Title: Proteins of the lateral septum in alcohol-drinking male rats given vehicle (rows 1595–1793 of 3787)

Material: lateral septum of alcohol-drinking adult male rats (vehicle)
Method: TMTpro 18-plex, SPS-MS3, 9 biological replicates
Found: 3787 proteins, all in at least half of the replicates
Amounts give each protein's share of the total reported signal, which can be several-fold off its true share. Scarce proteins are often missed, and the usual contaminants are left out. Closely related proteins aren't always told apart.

gene_name,protein,share (%)
Manf,Mesencephalic astrocyte-derived neurotrophic factor,0.015
Hspa1a,Heat shock 70 kDa protein 1A,0.015
Spryd4,SPRY domain-containing protein 4,0.015
Kcnip4,Kv channel-interacting protein 4,0.015
Ilk,Scaffold protein ILK,0.015
Dnm2,Dynamin-2,0.015
Snrk,SNF-related serine/threonine-protein kinase,0.015
Klhl22,Kelch-like protein 22,0.015
Mrps31,Small ribosomal subunit protein mS31,0.015
Sarm1,NAD(+) hydrolase SARM1,0.015
Tmem30a,Cell cycle control protein 50A,0.014
Acsl4,Long-chain-fatty-acid--CoA ligase 4,0.014
Stambp,STAM-binding protein,0.014
Lcmt1,Leucine carboxyl methyltransferase 1,0.014
Slc6a7,Sodium-dependent proline transporter,0.014
Gstt2,Glutathione S-transferase theta-2,0.014
Enoph1,Enolase-phosphatase E1,0.014
Acbd6,Acyl-CoA-binding domain-containing protein 6,0.014
Pgls,6-phosphogluconolactonase,0.014
Trmt10c,tRNA methyltransferase 10 homolog C,0.014
Kazn,Kazrin,0.014
Dmac2l,"ATP synthase subunit s, mitochondrial",0.014
Acyp2,Acylphosphatase-2,0.014
Grin2d,"Glutamate receptor ionotropic, NMDA 2D",0.014
Lima1,LIM domain and actin-binding protein 1,0.014
Anxa4,Annexin A4,0.014
Cntn4,Contactin-4,0.014
Ubxn4,UBX domain-containing protein 4,0.014
Gnai1,Guanine nucleotide-binding protein G(i) subunit alpha-1,0.014
Mapre1,Microtubule-associated protein RP/EB family member 1,0.014
Acbd3,Golgi resident protein GCP60,0.014
Abhd10,"Palmitoyl-protein thioesterase ABHD10, mitochondrial",0.014
Arvcf,Splicing regulator ARVCF,0.014
Aarsd1,Alanyl-tRNA editing protein Aarsd1,0.014
Fn1,Fibronectin,0.014
Pisd,"Phosphatidylserine decarboxylase proenzyme, mitochondrial",0.014
Nova1,RNA-binding protein Nova-1,0.014
Bag5,BAG family molecular chaperone regulator 5,0.014
Clvs1,Clavesin-1,0.014
Acbd5,Acyl-CoA-binding domain-containing protein 5,0.014
Sult1d1,Sulfotransferase 1 family member D1,0.014
Brsk2,Serine/threonine-protein kinase BRSK2,0.014
H1-0,Histone H1.0,0.014
Phaf1,Phagosome assembly factor 1,0.014
Cadm4,Cell adhesion molecule 4,0.014
Abca2,ATP-binding cassette sub-family A member 2,0.014
Srsf6,Serine/arginine-rich splicing factor 6,0.014
Lactb2,Endoribonuclease LACTB2,0.014
Ttyh1,Protein tweety homolog 1,0.014
Slc12a4,Solute carrier family 12 member 4,0.014
Cc2d1b,Coiled-coil and C2 domain-containing protein 1B,0.014
Adgrg1,Adhesion G-protein coupled receptor G1,0.014
Abhd16a,Phosphatidylserine lipase ABHD16A,0.014
Pde4b,"3',5'-cyclic-AMP phosphodiesterase 4B",0.014
Psmb4,Proteasome subunit beta type-4,0.014
Clcn3,H(+)/Cl(-) exchange transporter 3,0.014
Nucb1,Nucleobindin-1,0.014
Cds2,Phosphatidate cytidylyltransferase 2,0.014
Hmgn5,High mobility group nucleosome-binding domain-containing protein 5,0.014
Afg1l,AFG1-like ATPase,0.014
Mipep,Mitochondrial intermediate peptidase,0.014
Magi3,"Membrane-associated guanylate kinase, WW and PDZ domain-containing protein 3",0.014
Rab31,Ras-related protein Rab-31,0.014
Vac14,Protein VAC14 homolog,0.014
Rgs14,Regulator of G-protein signaling 14,0.014
Pfkfb2,"6-phosphofructo-2-kinase/fructose-2,6-bisphosphatase 2",0.014
Dnajc16,DnaJ homolog subfamily C member 16,0.014
Naa25,"N-alpha-acetyltransferase 25, NatB auxiliary subunit",0.014
Hdac1,Histone deacetylase 1,0.014
Col1a2,Collagen alpha-2(I) chain,0.014
Dcps,m7GpppX diphosphatase,0.014
Slc20a2,Sodium-dependent phosphate transporter 2,0.014
Kank2,KN motif and ankyrin repeat domain-containing protein 2,0.014
Atg3,Ubiquitin-like-conjugating enzyme ATG3,0.014
Smarca4,SWI/SNF-related matrix-associated actin-dependent regulator of chromatin subfamily A member 4,0.014
Adcy2,Adenylate cyclase type 2,0.014
Asic1,Acid-sensing ion channel 1,0.014
Aldh3a2,Aldehyde dehydrogenase family 3 member A2,0.014
Pdcd10,Programmed cell death protein 10,0.014
Gmppa,Mannose-1-phosphate guanylyltransferase regulatory subunit alpha,0.013
Tpm2,Tropomyosin beta chain,0.013
Syt17,Synaptotagmin-17,0.013
Cnnm2,Metal transporter CNNM2,0.013
Mesd,LRP chaperone MESD,0.013
Nae1,NEDD8-activating enzyme E1 regulatory subunit,0.013
Ik,Protein Red,0.013
Rock1,Rho-associated protein kinase 1,0.013
Sec11c,Signal peptidase complex catalytic subunit SEC11C,0.013
Calcoco1,Calcium-binding and coiled-coil domain-containing protein 1,0.013
Ctnnd2,Catenin delta-2,0.013
Srprb,Signal recognition particle receptor subunit beta,0.013
Pelo,Protein pelota homolog,0.013
Tmed9,Transmembrane emp24 domain-containing protein 9,0.013
Aldh1a1,Aldehyde dehydrogenase 1A1,0.013
Eci1,"Enoyl-CoA delta isomerase 1, mitochondrial",0.013
Ube2z,Ubiquitin-conjugating enzyme E2 Z,0.013
Yme1l1,ATP-dependent zinc metalloprotease YME1L1,0.013
Ston2,Stonin-2,0.013
Gpr37,Prosaposin receptor GPR37,0.013
Ddc,Aromatic-L-amino-acid decarboxylase,0.013
Fam162a,Protein FAM162A,0.013
Qki,KH domain-containing RNA-binding protein QKI,0.013
Trmu,Mitochondrial tRNA-specific 2-thiouridylase 1,0.013
Epdr1,Mammalian ependymin-related protein 1,0.013
Pcp4,Calmodulin regulator protein PCP4,0.013
Tmed2,Transmembrane emp24 domain-containing protein 2,0.013
Gfer,FAD-linked sulfhydryl oxidase ALR,0.013
Nap1l1,Nucleosome assembly protein 1-like 1,0.013
Gpr37l1,G-protein coupled receptor 37-like 1,0.013
Timm13,Mitochondrial import inner membrane translocase subunit Tim13,0.013
Vldlr,Very low-density lipoprotein receptor,0.013
Gfm2,"Ribosome-releasing factor 2, mitochondrial",0.013
Dtnb,Dystrobrevin beta,0.013
Cntn3,Contactin-3,0.013
Slc4a3,Anion exchange protein 3,0.013
Cyb5a,Cytochrome b5,0.013
Ripor2,Rho family-interacting cell polarization regulator 2,0.013
Sfxn3,Sideroflexin-3,0.013
Clic1,Chloride intracellular channel protein 1,0.013
Acaa1a,"3-ketoacyl-CoA thiolase A, peroxisomal",0.013
Poglut1,Protein O-glucosyltransferase 1,0.013
Gng5,Guanine nucleotide-binding protein G(I)/G(S)/G(O) subunit gamma-5,0.013
Grk5,G protein-coupled receptor kinase 5,0.013
Slc38a1,Sodium-coupled neutral amino acid symporter 1,0.013
Cd200,OX-2 membrane glycoprotein,0.013
Rpl28,Large ribosomal subunit protein eL28,0.013
Copg2,Coatomer subunit gamma-2,0.013
Slc4a1,Band 3 anion transport protein,0.013
Phf5a,PHD finger-like domain-containing protein 5A,0.013
Mctp1,Multiple C2 and transmembrane domain-containing protein 1,0.013
Ylpm1,YLP motif-containing protein 1,0.013
Apmap,Adipocyte plasma membrane-associated protein,0.013
Mrpl11,Large ribosomal subunit protein uL11m,0.013
Tagln2,Transgelin-2,0.013
Uqcrh,"Cytochrome b-c1 complex subunit 6, mitochondrial",0.013
Minpp1,Multiple inositol polyphosphate phosphatase 1,0.013
Lnpep,Leucyl-cystinyl aminopeptidase,0.013
Akap1,"A-kinase anchor protein 1, mitochondrial",0.013
Preb,Guanine nucleotide-exchange factor SEC12,0.013
Ehd2,EH domain-containing protein 2,0.013
Srsf5,Serine/arginine-rich splicing factor 5,0.013
Slc9a6,Sodium/hydrogen exchanger 6,0.013
Ntrk2,BDNF/NT-3 growth factors receptor,0.013
Fbxo7,F-box only protein 7,0.013
Atad1,Outer mitochondrial transmembrane helix translocase,0.013
Thtpa,Thiamine-triphosphatase,0.013
Fdxr,"NADPH:adrenodoxin oxidoreductase, mitochondrial",0.013
Mapk9,Mitogen-activated protein kinase 9,0.013
Cnr1,Cannabinoid receptor 1,0.013
Wdr26,WD repeat-containing protein 26,0.013
Crkl,Crk-like protein,0.013
Pick1,PRKCA-binding protein,0.013
Zw10,Centromere/kinetochore protein zw10 homolog,0.013
Rab15,Ras-related protein Rab-15,0.013
Hexb,Beta-hexosaminidase subunit beta,0.013
Eif3g,Eukaryotic translation initiation factor 3 subunit G,0.013
Akr7a2,Aflatoxin B1 aldehyde reductase member 2,0.013
Tsfm,"Elongation factor Ts, mitochondrial",0.013
Lhpp,Phospholysine phosphohistidine inorganic pyrophosphate phosphatase,0.013
Appl2,DCC-interacting protein 13-beta,0.013
Stmn2,Stathmin-2,0.013
Ssrp1,FACT complex subunit SSRP1,0.013
P33monox,Putative monooxygenase p33MONOX,0.013
Chga,Chromogranin-A,0.013
Mta1,Metastasis-associated protein MTA1,0.013
Clpx,"ATP-dependent clpX-like chaperone, mitochondrial",0.013
Acsl5,Long-chain-fatty-acid--CoA ligase 5,0.013
Sncg,Gamma-synuclein,0.013
Micu1,"Calcium uptake protein 1, mitochondrial",0.013
Cyth2,Cytohesin-2,0.013
Ghitm,Growth hormone-inducible transmembrane protein,0.013
Afm,Afamin,0.013
Fgb,Fibrinogen beta chain,0.013
Hint3,Adenosine 5'-monophosphoramidase HINT3,0.012
Pip5k1a,Phosphatidylinositol 4-phosphate 5-kinase type-1 alpha,0.012
Hdgfl2,Hepatoma-derived growth factor-related protein 2,0.012
Psd,PH and SEC7 domain-containing protein 1,0.012
Ubl4a,Ubiquitin-like protein 4A,0.012
Arhgef1,Rho guanine nucleotide exchange factor 1,0.012
Arf4,ADP-ribosylation factor 4,0.012
Acads,"Short-chain specific acyl-CoA dehydrogenase, mitochondrial",0.012
Hrg,Histidine-rich glycoprotein,0.012
Rpl27a,Large ribosomal subunit protein uL15,0.012
Ripor1,Rho family-interacting cell polarization regulator 1,0.012
Ces1c,Carboxylesterase 1C,0.012
Mapk8ip1,C-Jun-amino-terminal kinase-interacting protein 1,0.012
Myo1c,Unconventional myosin-Ic,0.012
Faah,Fatty-acid amide hydrolase 1,0.012
Fcho2,F-BAR domain only protein 2,0.012
Prpf6,Pre-mRNA-processing factor 6,0.012
Pcnp,PEST proteolytic signal-containing nuclear protein,0.012
Tdrd7,Tudor domain-containing protein 7,0.012
Fahd1,"Oxaloacetate tautomerase FAHD1, mitochondrial",0.012
Lrrc8c,Volume-regulated anion channel subunit LRRC8C,0.012
Synj2bp,Synaptojanin-2-binding protein,0.012
Amz2,Archaemetzincin-2,0.012
Tpm4,Tropomyosin alpha-4 chain,0.012
Dhx36,ATP-dependent DNA/RNA helicase DHX36,0.012
Rbm22,Pre-mRNA-splicing factor RBM22,0.012